# inv beta-fructofuranosidase in Neurospora crassa

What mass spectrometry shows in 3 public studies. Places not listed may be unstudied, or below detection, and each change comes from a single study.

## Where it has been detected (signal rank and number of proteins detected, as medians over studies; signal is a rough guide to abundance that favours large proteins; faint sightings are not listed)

  conidia: no. 350 of 3600 (1 study)
  mycelium: no. 590 of 3600 (1 study)
  cultured cells: no. 1600 of 3200 (2 studies, 1300 to 1900)